# CCR4-NOT transcription complex subunit 11 (NOT11), Arabidopsis thaliana

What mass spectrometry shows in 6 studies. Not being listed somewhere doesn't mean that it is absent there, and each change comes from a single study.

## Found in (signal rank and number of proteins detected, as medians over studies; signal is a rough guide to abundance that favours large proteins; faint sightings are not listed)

* mature pollen — rank 1400 of 3700 (1 study)
* seed — rank 3200 of 7800 (1 study)
* whole plant — rank 3800 of 10000 (1 study)

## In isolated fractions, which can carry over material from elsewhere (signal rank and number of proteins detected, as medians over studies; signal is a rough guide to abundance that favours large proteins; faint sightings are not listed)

* cell suspension culture, soluble fraction — rank 1400 of 6000 (1 study)
* seed, polysomes — rank 1500 of 6400 (1 study)

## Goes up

* seeds of Arabidopsis thaliana accession Col-0; imbibed (48 h) vs freshly harvested seeds, polysomal fraction: 5.6-fold (n=3)

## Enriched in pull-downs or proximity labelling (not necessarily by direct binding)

* anti-GFP pull-downs from leaves of adult Arabidopsis thaliana plants inoculated with Pseudomonas syringae pv. tomato DC3000 hrcC-; YFP-RH3 pull-down vs untransformed control, Pst DC3000 hrcC- inoculated: quantified only in RH3 hrcC- (n=3)
* anti-GFP pull-downs from leaves of adult Arabidopsis thaliana plants inoculated with Pseudomonas syringae pv. tomato DC3000 (HopZ1a); YFP-RH3 pull-down vs untransformed control, Pst DC3000 (HopZ1a) inoculated: quantified only in RH3 HopZ1a (n=3)